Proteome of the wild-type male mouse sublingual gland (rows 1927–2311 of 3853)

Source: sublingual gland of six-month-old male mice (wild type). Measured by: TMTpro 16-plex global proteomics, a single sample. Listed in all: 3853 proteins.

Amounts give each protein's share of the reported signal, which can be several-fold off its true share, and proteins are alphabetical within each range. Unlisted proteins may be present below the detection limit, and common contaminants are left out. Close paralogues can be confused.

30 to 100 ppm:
{"gene_name": "Aarsd1", "name": "Alanyl-tRNA editing protein Aarsd1"}
{"gene_name": "Abat", "name": "4-aminobutyrate aminotransferase, mitochondrial"}
{"gene_name": "Abcf3", "name": "ATP-binding cassette sub-family F member 3"}
{"gene_name": "Ablim1", "name": "Actin-binding LIM protein 1"}
{"gene_name": "Acacb", "name": "Acetyl-CoA carboxylase 2"}
{"gene_name": "Acot11", "name": "Acyl-coenzyme A thioesterase 11"}
{"gene_name": "Acot2", "name": "Acyl-coenzyme A thioesterase 2, mitochondrial"}
{"gene_name": "Acot9", "name": "Acyl-coenzyme A thioesterase 9, mitochondrial"}
{"gene_name": "Acsl5", "name": "Long-chain-fatty-acid--CoA ligase 5"}
{"gene_name": "Actl6a", "name": "Actin-like protein 6A"}
{"gene_name": "Add3", "name": "Gamma-adducin"}
{"gene_name": "Adipoq", "name": "Adiponectin"}
{"gene_name": "Adprh", "name": "ADP-ribosylhydrolase ARH1"}
{"gene_name": "Agfg1", "name": "Arf-GAP domain and FG repeat-containing protein 1"}
{"gene_name": "Akr1e2", "name": "1,5-anhydro-D-fructose reductase"}
{"gene_name": "Ap1m1", "name": "AP-1 complex subunit mu-1"}
{"gene_name": "Ap1s1", "name": "AP-1 complex subunit sigma-1A"}
{"gene_name": "Ap2s1", "name": "AP-2 complex subunit sigma"}
{"gene_name": "Apoa2", "name": "Apolipoprotein A-II"}
{"gene_name": "Appl1", "name": "DCC-interacting protein 13-alpha"}
{"gene_name": "Aprt", "name": "Adenine phosphoribosyltransferase"}
{"gene_name": "Arfrp1", "name": "ADP-ribosylation factor-related protein 1"}
{"gene_name": "Arl3", "name": "ADP-ribosylation factor-like protein 3"}
{"gene_name": "Armc10", "name": "Armadillo repeat-containing protein 10"}
{"gene_name": "Arpc1a", "name": "Actin-related protein 2/3 complex subunit 1A"}
{"gene_name": "Arrb1", "name": "Beta-arrestin-1"}
{"gene_name": "Arsb", "name": "Arylsulfatase B"}
{"gene_name": "As3mt", "name": "Arsenite methyltransferase"}
{"gene_name": "Atg16l1", "name": "Autophagy-related protein 16-1"}
{"gene_name": "Atl2", "name": "Atlastin-2"}
{"gene_name": "Atp2c1", "name": "Calcium-transporting ATPase type 2C member 1"}
{"gene_name": "Atp6v0a2", "name": "V-type proton ATPase 116 kDa subunit a 2"}
{"gene_name": "Atp8b1", "name": "Phospholipid-transporting ATPase IC"}
{"gene_name": "B2m", "name": "Beta-2-microglobulin"}
{"gene_name": "B3galt5", "name": "Beta-1,3-galactosyltransferase 5"}
{"gene_name": "B4galnt1", "name": "Beta-1,4 N-acetylgalactosaminyltransferase 1"}
{"gene_name": "Bag6", "name": "Large proline-rich protein BAG6"}
{"gene_name": "Baiap2l1", "name": "BAR/IMD domain-containing adapter protein 2-like 1"}
{"gene_name": "Basp1", "name": "Brain acid soluble protein 1"}
{"gene_name": "Bcam", "name": "Basal cell adhesion molecule"}
{"gene_name": "Bclaf1", "name": "Bcl-2-associated transcription factor 1"}
{"gene_name": "Bnip1", "name": "Vesicle transport protein SEC20"}
{"gene_name": "Bzw2", "name": "eIF5-mimic protein 1"}
{"gene_name": "C4b", "name": "Complement C4-B"}
{"gene_name": "Ca1", "name": "Carbonic anhydrase 1"}
{"gene_name": "Cacfd1", "name": "Calcium channel flower homolog"}
{"gene_name": "Cadps2", "name": "Calcium-dependent secretion activator 2"}
{"gene_name": "Camsap3", "name": "Calmodulin-regulated spectrin-associated protein 3"}
{"gene_name": "Cavin3", "name": "Caveolae-associated protein 3"}
{"gene_name": "Ccdc22", "name": "Coiled-coil domain-containing protein 22"}
{"gene_name": "Cd151", "name": "CD151 antigen"}
{"gene_name": "Cd36", "name": "Platelet glycoprotein 4"}
{"gene_name": "Cd9", "name": "CD9 antigen"}
{"gene_name": "Cdh13", "name": "Cadherin-13"}
{"gene_name": "Cfdp1", "name": "Craniofacial development protein 1"}
{"gene_name": "Cfl2", "name": "Cofilin-2"}
{"gene_name": "Chchd4", "name": "Mitochondrial intermembrane space import and assembly protein 40"}
{"gene_name": "Chchd6", "name": "MICOS complex subunit Mic25"}
{"gene_name": "Chmp2a", "name": "Charged multivesicular body protein 2a"}
{"gene_name": "Chmp2b", "name": "Charged multivesicular body protein 2b"}
{"gene_name": "Cldn10", "name": "Claudin-10"}
{"gene_name": "Clpx", "name": "ATP-dependent clpX-like chaperone, mitochondrial"}
{"gene_name": "Cluh", "name": "Clustered mitochondria protein homolog"}
{"gene_name": "Cmpk2", "name": "UMP-CMP kinase 2, mitochondrial"}
{"gene_name": "Col14a1", "name": "Collagen alpha-1(XIV) chain"}
{"gene_name": "Cops5", "name": "COP9 signalosome complex subunit 5"}
{"gene_name": "Cops7a", "name": "COP9 signalosome complex subunit 7a"}
{"gene_name": "Cops8", "name": "COP9 signalosome complex subunit 8"}
{"gene_name": "Coq9", "name": "Ubiquinone biosynthesis protein COQ9, mitochondrial"}
{"gene_name": "Coro7", "name": "Coronin-7"}
{"gene_name": "Cox6a1", "name": "Cytochrome c oxidase subunit 6A1, mitochondrial"}
{"gene_name": "Cpa3", "name": "Mast cell carboxypeptidase A"}
{"gene_name": "Cpne1", "name": "Copine-1"}
{"gene_name": "Cr1l", "name": "Complement component receptor 1-like protein"}
{"gene_name": "Crot", "name": "Peroxisomal carnitine O-octanoyltransferase"}
{"gene_name": "Cryzl2", "name": "Quinone oxidoreductase-like protein 2"}
{"gene_name": "Csnk2b", "name": "Casein kinase II subunit beta"}
{"gene_name": "Cstf2", "name": "Cleavage stimulation factor subunit 2"}
{"gene_name": "Ctsa", "name": "Lysosomal protective protein"}
{"gene_name": "Ctsf", "name": "Cathepsin F"}
{"gene_name": "Ctsh", "name": "Pro-cathepsin H"}
{"gene_name": "Ctsz", "name": "Cathepsin Z"}
{"gene_name": "Cul1", "name": "Cullin-1"}
{"gene_name": "Cul2", "name": "Cullin-2"}
{"gene_name": "Cul5", "name": "Cullin-5"}
{"gene_name": "Cyb5b", "name": "Cytochrome b5 type B"}
{"gene_name": "Ddx21", "name": "Nucleolar RNA helicase 2"}
{"gene_name": "Ddx39a", "name": "ATP-dependent RNA helicase DDX39A"}
{"gene_name": "Denr", "name": "Density-regulated protein"}
{"gene_name": "Dera", "name": "Deoxyribose-phosphate aldolase"}
{"gene_name": "Dhrs1", "name": "Dehydrogenase/reductase SDR family member 1"}
{"gene_name": "Dnaja1", "name": "DnaJ homolog subfamily A member 1"}
{"gene_name": "Dnaja3", "name": "DnaJ homolog subfamily A member 3, mitochondrial"}
{"gene_name": "Dnajb6", "name": "DnaJ homolog subfamily B member 6"}
{"gene_name": "Dnajc11", "name": "DnaJ homolog subfamily C member 11"}
{"gene_name": "Dnajc25", "name": "DnaJ homolog subfamily C member 25"}
{"gene_name": "Dnajc8", "name": "DnaJ homolog subfamily C member 8"}
{"gene_name": "Dock1", "name": "Dedicator of cytokinesis protein 1"}
{"gene_name": "Dpt", "name": "Dermatopontin"}
{"gene_name": "Drap1", "name": "Dr1-associated corepressor"}
{"gene_name": "Drg2", "name": "Developmentally-regulated GTP-binding protein 2"}
{"gene_name": "Dtna", "name": "Dystrobrevin alpha"}
{"gene_name": "Dusp23", "name": "Dual specificity protein phosphatase 23"}
{"gene_name": "Edc4", "name": "Enhancer of mRNA-decapping protein 4"}
{"gene_name": "Eef1e1", "name": "Eukaryotic translation elongation factor 1 epsilon-1"}
{"gene_name": "Efhd2", "name": "EF-hand domain-containing protein D2"}
{"gene_name": "Efr3a", "name": "Protein EFR3 homolog A"}
{"gene_name": "Eif2b5", "name": "Translation initiation factor eIF2B subunit epsilon"}
{"gene_name": "Emc1", "name": "ER membrane protein complex subunit 1"}
{"gene_name": "Emd", "name": "Emerin"}
{"gene_name": "Entpd4", "name": "Ectonucleoside triphosphate diphosphohydrolase 4"}
{"gene_name": "Ephx2", "name": "Bifunctional epoxide hydrolase 2"}
{"gene_name": "Eps15", "name": "Epidermal growth factor receptor substrate 15"}
{"gene_name": "Erap1", "name": "Endoplasmic reticulum aminopeptidase 1"}
{"gene_name": "Ergic3", "name": "Endoplasmic reticulum-Golgi intermediate compartment protein 3"}
{"gene_name": "Erlec1", "name": "Endoplasmic reticulum lectin 1"}
{"gene_name": "Esrp1", "name": "Epithelial splicing regulatory protein 1"}
{"gene_name": "F2", "name": "Prothrombin"}
{"gene_name": "Fadd", "name": "FAS-associated death domain protein"}
{"gene_name": "Faf1", "name": "FAS-associated factor 1"}
{"gene_name": "Fahd1", "name": "Oxaloacetate tautomerase FAHD1, mitochondrial"}
{"gene_name": "Fam136a", "name": "Protein FAM136A"}
{"gene_name": "Fam162a", "name": "Protein FAM162A"}
{"gene_name": "Fam91a1", "name": "Protein FAM91A1"}
{"gene_name": "Fam98a", "name": "Protein FAM98A"}
{"gene_name": "Fcsk", "name": "L-fucose kinase"}
{"gene_name": "Fdps", "name": "Farnesyl pyrophosphate synthase"}
{"gene_name": "Fhip2a", "name": "FHF complex subunit HOOK interacting protein 2A"}
{"gene_name": "Fn3krp", "name": "Ketosamine-3-kinase"}
{"gene_name": "Fto", "name": "Alpha-ketoglutarate-dependent dioxygenase FTO"}
{"gene_name": "Gbe1", "name": "1,4-alpha-glucan-branching enzyme"}
{"gene_name": "Gbp2", "name": "Guanylate-binding protein 2"}
{"gene_name": "Gda", "name": "Guanine deaminase"}
{"gene_name": "Gdpgp1", "name": "GDP-D-glucose phosphorylase 1"}
{"gene_name": "Gfm1", "name": "Elongation factor G, mitochondrial"}
{"gene_name": "Gfpt2", "name": "Glutamine--fructose-6-phosphate aminotransferase [isomerizing] 2"}
{"gene_name": "Glrx5", "name": "Glutaredoxin-related protein 5, mitochondrial"}
{"gene_name": "Glyr1", "name": "Cytokine-like nuclear factor N-PAC"}
{"gene_name": "Gna13", "name": "Guanine nucleotide-binding protein subunit alpha-13"}
{"gene_name": "Gnao1", "name": "Guanine nucleotide-binding protein G(o) subunit alpha"}
{"gene_name": "Gnpda2", "name": "Glucosamine-6-phosphate deaminase 2"}
{"gene_name": "Golim4", "name": "Golgi integral membrane protein 4"}
{"gene_name": "Gorasp1", "name": "Golgi reassembly-stacking protein 1"}
{"gene_name": "Gphn", "name": "Gephyrin"}
{"gene_name": "Gpr180", "name": "Integral membrane protein GPR180"}
{"gene_name": "Gpx2", "name": "Glutathione peroxidase 2"}
{"gene_name": "Grb2", "name": "Growth factor receptor-bound protein 2"}
{"gene_name": "Gtpbp1", "name": "GTP-binding protein 1"}
{"gene_name": "H2-Aa", "name": "H-2 class II histocompatibility antigen, A-U alpha chain"}
{"gene_name": "H2-K1", "name": "H-2 class I histocompatibility antigen, K-B alpha chain"}
{"gene_name": "H2ac21", "name": "Histone H2A type 2-B"}
{"gene_name": "H3-3a", "name": "Histone H3.3"}
{"gene_name": "Heatr5b", "name": "HEAT repeat-containing protein 5B"}
{"gene_name": "Hint3", "name": "Adenosine 5'-monophosphoramidase HINT3"}
{"gene_name": "Hnmt", "name": "Histamine N-methyltransferase"}
{"gene_name": "Hsdl2", "name": "Hydroxysteroid dehydrogenase-like protein 2"}
{"gene_name": "Hspa2", "name": "Heat shock-related 70 kDa protein 2"}
{"gene_name": "Ica1", "name": "Islet cell autoantigen 1"}
{"gene_name": "Ier3ip1", "name": "Immediate early response 3-interacting protein 1"}
{"gene_name": "Ighg1", "name": "Ig gamma-1 chain C region, membrane-bound form"}
{"gene_name": "Ighg2b", "name": "Immunoglobulin heavy constant gamma 2B"}
{"gene_name": "Ilvbl", "name": "2-hydroxyacyl-CoA lyase 2"}
{"gene_name": "Inpp1", "name": "Inositol polyphosphate 1-phosphatase"}
{"gene_name": "Irf2bpl", "name": "Probable E3 ubiquitin-protein ligase IRF2BPL"}
{"gene_name": "Itgav", "name": "Integrin alpha-V"}
{"gene_name": "Itih1", "name": "Inter-alpha-trypsin inhibitor heavy chain H1"}
{"gene_name": "Itih2", "name": "Inter-alpha-trypsin inhibitor heavy chain H2"}
{"gene_name": "Itpr1", "name": "Inositol 1,4,5-trisphosphate-gated calcium channel ITPR1"}
{"gene_name": "Itpr2", "name": "Inositol 1,4,5-trisphosphate-gated calcium channel ITPR2"}
{"gene_name": "Jpt2", "name": "Jupiter microtubule associated homolog 2"}
{"gene_name": "Kank2", "name": "KN motif and ankyrin repeat domain-containing protein 2"}
{"gene_name": "Klc4", "name": "Kinesin light chain 4"}
{"gene_name": "Lama3", "name": "Laminin subunit alpha-3"}
{"gene_name": "Lamtor1", "name": "Ragulator complex protein LAMTOR1"}
{"gene_name": "Lars2", "name": "Probable leucine--tRNA ligase, mitochondrial"}
{"gene_name": "Lgals12", "name": "Galectin-12"}
{"gene_name": "Lgmn", "name": "Legumain"}
{"gene_name": "Lmf1", "name": "Lipase maturation factor 1"}
{"gene_name": "Lrrc57", "name": "Leucine-rich repeat-containing protein 57"}
{"gene_name": "Lsm3", "name": "U6 snRNA-associated Sm-like protein LSm3"}
{"gene_name": "Lsm8", "name": "U6 snRNA-associated Sm-like protein LSm8"}
{"gene_name": "Lss", "name": "Lanosterol synthase"}
{"gene_name": "Luc7l3", "name": "Luc7-like protein 3"}
{"gene_name": "Lyplal1", "name": "Lysophospholipase-like protein 1"}
{"gene_name": "Mat2b", "name": "Methionine adenosyltransferase 2 subunit beta"}
{"gene_name": "Mavs", "name": "Mitochondrial antiviral-signaling protein"}
{"gene_name": "Mcfd2", "name": "Multiple coagulation factor deficiency protein 2 homolog"}
{"gene_name": "Me3", "name": "NADP-dependent malic enzyme, mitochondrial"}
{"gene_name": "Mesd", "name": "LRP chaperone MESD"}
{"gene_name": "Metap1", "name": "Methionine aminopeptidase 1"}
{"gene_name": "Micos13", "name": "MICOS complex subunit MIC13"}
{"gene_name": "Mix23", "name": "Protein MIX23"}
{"gene_name": "Mpc2", "name": "Mitochondrial pyruvate carrier 2"}
{"gene_name": "Mpdu1", "name": "Mannose-P-dolichol utilization defect 1 protein"}
{"gene_name": "Mri1", "name": "Methylthioribose-1-phosphate isomerase"}
{"gene_name": "Msra", "name": "Mitochondrial peptide methionine sulfoxide reductase"}
{"gene_name": "Msrb3", "name": "Methionine-R-sulfoxide reductase B3, mitochondrial"}
{"gene_name": "Mtnd5", "name": "NADH-ubiquinone oxidoreductase chain 5"}
{"gene_name": "Mtor", "name": "Serine/threonine-protein kinase mTOR"}
{"gene_name": "Mtpn", "name": "Myotrophin"}
{"gene_name": "Mtrex", "name": "Exosome RNA helicase MTR4"}
{"gene_name": "Mtx2", "name": "Metaxin-2"}
{"gene_name": "Mup4", "name": "Major urinary protein 4"}
{"gene_name": "Mybbp1a", "name": "Myb-binding protein 1A"}
{"gene_name": "Myo10", "name": "Unconventional myosin-X"}
{"gene_name": "Myo1d", "name": "Unconventional myosin-Id"}
{"gene_name": "Myo1e", "name": "Unconventional myosin-Ie"}
{"gene_name": "Naa15", "name": "N-alpha-acetyltransferase 15, NatA auxiliary subunit"}
{"gene_name": "Nagk", "name": "N-acetyl-D-glucosamine kinase"}
{"gene_name": "Naprt", "name": "Nicotinate phosphoribosyltransferase"}
{"gene_name": "Ncstn", "name": "Nicastrin"}
{"gene_name": "Ndufa11", "name": "NADH dehydrogenase [ubiquinone] 1 alpha subcomplex subunit 11"}
{"gene_name": "Ndufaf2", "name": "NADH dehydrogenase [ubiquinone] 1 alpha subcomplex assembly factor 2"}
{"gene_name": "Ndufb11", "name": "NADH dehydrogenase [ubiquinone] 1 beta subcomplex subunit 11, mitochondrial"}
{"gene_name": "Nfix", "name": "Nuclear factor 1 X-type"}
{"gene_name": "Nfs1", "name": "Cysteine desulfurase"}
{"gene_name": "Nfu1", "name": "NFU1 iron-sulfur cluster scaffold homolog, mitochondrial"}
{"gene_name": "Nipsnap3b", "name": "Protein NipSnap homolog 3B"}
{"gene_name": "Nop58", "name": "Nucleolar protein 58"}
{"gene_name": "Nploc4", "name": "Nuclear protein localization protein 4 homolog"}
{"gene_name": "Nqo2", "name": "Ribosyldihydronicotinamide dehydrogenase [quinone]"}
{"gene_name": "Nudt2", "name": "Bis(5'-nucleosyl)-tetraphosphatase [asymmetrical]"}
{"gene_name": "Nudt5", "name": "ADP-sugar pyrophosphatase"}
{"gene_name": "Nufip2", "name": "FMR1-interacting protein NUFIP2"}
{"gene_name": "Nup210", "name": "Nuclear pore membrane glycoprotein 210"}
{"gene_name": "Nup214", "name": "Nuclear pore complex protein Nup214"}
{"gene_name": "Ociad1", "name": "OCIA domain-containing protein 1"}
{"gene_name": "Orm1", "name": "Alpha-1-acid glycoprotein 1"}
{"gene_name": "P01660", "name": "Ig kappa chain V-III region PC 3741/TEPC 111"}
{"gene_name": "P03987", "name": "Ig gamma-3 chain C region"}
{"gene_name": "Pabpn1", "name": "Polyadenylate-binding protein 2"}
{"gene_name": "Pakap", "name": "PALM2-AKAP2 fusion protein"}
{"gene_name": "Pbdc1", "name": "Protein PBDC1"}
{"gene_name": "Pbx1", "name": "Pre-B-cell leukemia transcription factor 1"}
{"gene_name": "Pde4dip", "name": "Myomegalin"}
{"gene_name": "Pdk2", "name": "[Pyruvate dehydrogenase (acetyl-transferring)] kinase isozyme 2, mitochondrial"}
{"gene_name": "Pdlim4", "name": "PDZ and LIM domain protein 4"}
{"gene_name": "Pdpr", "name": "Pyruvate dehydrogenase phosphatase regulatory subunit, mitochondrial"}
{"gene_name": "Pds5a", "name": "Sister chromatid cohesion protein PDS5 homolog A"}
{"gene_name": "Pecr", "name": "Peroxisomal trans-2-enoyl-CoA reductase"}
{"gene_name": "Pex19", "name": "Peroxisomal biogenesis factor 19"}
{"gene_name": "Pfdn5", "name": "Prefoldin subunit 5"}
{"gene_name": "Pfkp", "name": "ATP-dependent 6-phosphofructokinase, platelet type"}
{"gene_name": "Pgm5", "name": "Phosphoglucomutase-like protein 5"}
{"gene_name": "Pi4ka", "name": "Phosphatidylinositol 4-kinase alpha"}
{"gene_name": "Pigk", "name": "GPI-anchor transamidase"}
{"gene_name": "Pik3ap1", "name": "Phosphoinositide 3-kinase adapter protein 1"}
{"gene_name": "Pin4", "name": "Peptidyl-prolyl cis-trans isomerase NIMA-interacting 4"}
{"gene_name": "Pip4k2c", "name": "Phosphatidylinositol 5-phosphate 4-kinase type-2 gamma"}
{"gene_name": "Pkp1", "name": "Plakophilin-1"}
{"gene_name": "Pkp4", "name": "Plakophilin-4"}
{"gene_name": "Plaa", "name": "Phospholipase A-2-activating protein"}
{"gene_name": "Pm20d2", "name": "Xaa-Arg dipeptidase"}
{"gene_name": "Pnkp", "name": "Bifunctional polynucleotide phosphatase/kinase"}
{"gene_name": "Pnpo", "name": "Pyridoxine-5'-phosphate oxidase"}
{"gene_name": "Poldip2", "name": "Polymerase delta-interacting protein 2"}
{"gene_name": "Pon2", "name": "Serum paraoxonase/arylesterase 2"}
{"gene_name": "Ppih", "name": "Peptidyl-prolyl cis-trans isomerase H"}
{"gene_name": "Ppp2r2a", "name": "Serine/threonine-protein phosphatase 2A 55 kDa regulatory subunit B alpha isoform"}
{"gene_name": "Ppp3ca", "name": "Protein phosphatase 3 catalytic subunit alpha"}
{"gene_name": "Ppp6c", "name": "Serine/threonine-protein phosphatase 6 catalytic subunit"}
{"gene_name": "Ppp6r3", "name": "Serine/threonine-protein phosphatase 6 regulatory subunit 3"}
{"gene_name": "Prdx4", "name": "Peroxiredoxin-4"}
{"gene_name": "Prkacb", "name": "cAMP-dependent protein kinase catalytic subunit beta"}
{"gene_name": "Prom1", "name": "Prominin-1"}
{"gene_name": "Prpsap2", "name": "Phosphoribosyl pyrophosphate synthase-associated protein 2"}
{"gene_name": "Pter", "name": "N-acetyltaurine hydrolase"}
{"gene_name": "Ptgr1", "name": "Prostaglandin reductase 1"}
{"gene_name": "Ptk7", "name": "Inactive tyrosine-protein kinase 7"}
{"gene_name": "Ptpn11", "name": "Tyrosine-protein phosphatase non-receptor type 11"}
{"gene_name": "Q8VE95", "name": "UPF0598 protein C8orf82 homolog"}
{"gene_name": "Qtrt1", "name": "Queuine tRNA-ribosyltransferase catalytic subunit 1"}
{"gene_name": "Rab17", "name": "Ras-related protein Rab-17"}
{"gene_name": "Rabac1", "name": "Prenylated Rab acceptor protein 1"}
{"gene_name": "Rabggta", "name": "Geranylgeranyl transferase type-2 subunit alpha"}
{"gene_name": "Rad21", "name": "Double-strand-break repair protein rad21 homolog"}
{"gene_name": "Rae1", "name": "mRNA export factor"}
{"gene_name": "Ranbp3", "name": "Ran-binding protein 3"}
{"gene_name": "Rap1a", "name": "Ras-related protein Rap-1A"}
{"gene_name": "Rap1gds1", "name": "Rap1 GTPase-GDP dissociation stimulator 1"}
{"gene_name": "Raver1", "name": "Ribonucleoprotein PTB-binding 1"}
{"gene_name": "Rbm10", "name": "RNA-binding protein 10"}
{"gene_name": "Rdh14", "name": "Retinol dehydrogenase 14"}
{"gene_name": "Rhpn2", "name": "Rhophilin-2"}
{"gene_name": "Rigi", "name": "Antiviral innate immune response receptor RIG-I"}
{"gene_name": "Rint1", "name": "RAD50-interacting protein 1"}
{"gene_name": "Rnaset2a", "name": "Ribonuclease T2-A"}
{"gene_name": "Rnpepl1", "name": "Aminopeptidase RNPEPL1"}
{"gene_name": "Rock2", "name": "Rho-associated protein kinase 2"}
{"gene_name": "Rp2", "name": "Protein XRP2"}
{"gene_name": "Rpe", "name": "Ribulose-phosphate 3-epimerase"}
{"gene_name": "Rpl22l1", "name": "Ribosomal protein eL22-like 1"}
{"gene_name": "Rusf1", "name": "RUS family member 1"}
{"gene_name": "S100a13", "name": "Protein S100-A13"}
{"gene_name": "Scarb2", "name": "Lysosome membrane protein 2"}
{"gene_name": "Sccpdh", "name": "Saccharopine dehydrogenase-like oxidoreductase"}
{"gene_name": "Scly", "name": "Selenocysteine lyase"}
{"gene_name": "Sdc4", "name": "Syndecan-4"}
{"gene_name": "Sdcbp", "name": "Syntenin-1"}
{"gene_name": "Sdf2", "name": "Stromal cell-derived factor 2"}
{"gene_name": "Sec14l4", "name": "SEC14-like protein 4"}
{"gene_name": "Selenom", "name": "Selenoprotein M"}
{"gene_name": "Selenos", "name": "Selenoprotein S"}
{"gene_name": "Sepsecs", "name": "O-phosphoseryl-tRNA(Sec) selenium transferase"}
{"gene_name": "Sfxn3", "name": "Sideroflexin-3"}
{"gene_name": "Sgpl1", "name": "Sphingosine-1-phosphate lyase 1"}
{"gene_name": "Sh3gl1", "name": "Endophilin-A2"}
{"gene_name": "Sh3glb2", "name": "Endophilin-B2"}
{"gene_name": "Shtn1", "name": "Shootin-1"}
{"gene_name": "Sil1", "name": "Nucleotide exchange factor SIL1"}
{"gene_name": "Slain2", "name": "SLAIN motif-containing protein 2"}
{"gene_name": "Slc16a7", "name": "Monocarboxylate transporter 2"}
{"gene_name": "Slc25a13", "name": "Electrogenic aspartate/glutamate antiporter SLC25A13, mitochondrial"}
{"gene_name": "Slc27a1", "name": "Long-chain fatty acid transport protein 1"}
{"gene_name": "Slc39a11", "name": "Zinc transporter ZIP11"}
{"gene_name": "Slc44a4", "name": "Choline transporter-like protein 4"}
{"gene_name": "Slc9a1", "name": "Sodium/hydrogen exchanger 1"}
{"gene_name": "Slirp", "name": "SRA stem-loop-interacting RNA-binding protein, mitochondrial"}
{"gene_name": "Slk", "name": "STE20-like serine/threonine-protein kinase"}
{"gene_name": "Snw1", "name": "SNW domain-containing protein 1"}
{"gene_name": "Snx1", "name": "Sorting nexin-1"}
{"gene_name": "Sptb", "name": "Spectrin beta chain, erythrocytic"}
{"gene_name": "Sra1", "name": "Steroid receptor RNA activator 1"}
{"gene_name": "Srp14", "name": "Signal recognition particle 14 kDa protein"}
{"gene_name": "Srrm1", "name": "Serine/arginine repetitive matrix protein 1"}
{"gene_name": "Stat3", "name": "Signal transducer and activator of transcription 3"}
{"gene_name": "Strn", "name": "Striatin"}
{"gene_name": "Stub1", "name": "E3 ubiquitin-protein ligase CHIP"}
{"gene_name": "Stx16", "name": "Syntaxin-16"}
{"gene_name": "Stx18", "name": "Syntaxin-18"}
{"gene_name": "Stx8", "name": "Syntaxin-8"}
{"gene_name": "Sugt1", "name": "Protein SGT1 homolog"}
{"gene_name": "Sumo1", "name": "Small ubiquitin-related modifier 1"}
{"gene_name": "Supt16h", "name": "FACT complex subunit SPT16"}
{"gene_name": "Susd2", "name": "Sushi domain-containing protein 2"}
{"gene_name": "Svil", "name": "Supervillin"}
{"gene_name": "Sympk", "name": "Symplekin"}
{"gene_name": "Synrg", "name": "Synergin gamma"}
{"gene_name": "Sytl1", "name": "Synaptotagmin-like protein 1"}
{"gene_name": "Tapbp", "name": "Tapasin"}
{"gene_name": "Tbcb", "name": "Tubulin-folding cofactor B"}
{"gene_name": "Tbcd", "name": "Tubulin-specific chaperone D"}
{"gene_name": "Tfam", "name": "Transcription factor A, mitochondrial"}
{"gene_name": "Thyn1", "name": "Thymocyte nuclear protein 1"}
{"gene_name": "Timm9", "name": "Mitochondrial import inner membrane translocase subunit Tim9"}
{"gene_name": "Tmco1", "name": "Calcium load-activated calcium channel"}
{"gene_name": "Tmem33", "name": "Transmembrane protein 33"}
{"gene_name": "Tmf1", "name": "TATA element modulatory factor"}
{"gene_name": "Tmx2", "name": "Thioredoxin-related transmembrane protein 2"}
{"gene_name": "Tom1l2", "name": "TOM1-like protein 2"}
{"gene_name": "Tomm22", "name": "Mitochondrial import receptor subunit TOM22 homolog"}
{"gene_name": "Tomm34", "name": "Mitochondrial import receptor subunit TOM34"}
{"gene_name": "Tor1b", "name": "Torsin-1B"}
{"gene_name": "Tpk1", "name": "Thiamine pyrophosphokinase 1"}
{"gene_name": "Tpp1", "name": "Tripeptidyl-peptidase 1"}
{"gene_name": "Tppp3", "name": "Tubulin polymerization-promoting protein family member 3"}
{"gene_name": "Trabd", "name": "TraB domain-containing protein"}
{"gene_name": "Tsc22d1", "name": "TSC22 domain family protein 1"}
{"gene_name": "Tsg101", "name": "Tumor susceptibility gene 101 protein"}
{"gene_name": "Tsnax", "name": "Translin-associated protein X"}
{"gene_name": "Tspan13", "name": "Tetraspanin-13"}
{"gene_name": "Ttc39a", "name": "Tetratricopeptide repeat protein 39A"}
{"gene_name": "Txnrd2", "name": "Thioredoxin reductase 2, mitochondrial"}
{"gene_name": "U2af1", "name": "Splicing factor U2AF 35 kDa subunit"}
{"gene_name": "Uaca", "name": "Uveal autoantigen with coiled-coil domains and ankyrin repeats"}
{"gene_name": "Uap1l1", "name": "UDP-N-acetylhexosamine pyrophosphorylase-like protein 1"}
{"gene_name": "Ube2i", "name": "SUMO-conjugating enzyme UBC9"}
{"gene_name": "Ube2z", "name": "Ubiquitin-conjugating enzyme E2 Z"}
{"gene_name": "Ube4a", "name": "Ubiquitin conjugation factor E4 A"}
{"gene_name": "Ubqln1", "name": "Ubiquilin-1"}
{"gene_name": "Ubxn4", "name": "UBX domain-containing protein 4"}
{"gene_name": "Uchl3", "name": "Ubiquitin carboxyl-terminal hydrolase isozyme L3"}
{"gene_name": "Urod", "name": "Uroporphyrinogen decarboxylase"}
{"gene_name": "Usp15", "name": "Ubiquitin carboxyl-terminal hydrolase 15"}
{"gene_name": "Vps36", "name": "Vacuolar protein-sorting-associated protein 36"}
{"gene_name": "Vps51", "name": "Vacuolar protein sorting-associated protein 51 homolog"}
{"gene_name": "Vta1", "name": "Vacuolar protein sorting-associated protein VTA1 homolog"}
{"gene_name": "Wasl", "name": "Actin nucleation-promoting factor WASL"}
{"gene_name": "Wbp11", "name": "WW domain-binding protein 11"}
{"gene_name": "Wdr11", "name": "WD repeat-containing protein 11"}
{"gene_name": "Wnk1", "name": "Serine/threonine-protein kinase WNK1"}
{"gene_name": "Ythdf3", "name": "YTH domain-containing family protein 3"}
{"gene_name": "Zfpl1", "name": "Zinc finger protein-like 1"}
{"gene_name": "Znf330", "name": "Zinc finger protein 330"}
{"gene_name": "Zranb2", "name": "Zinc finger Ran-binding domain-containing protein 2"}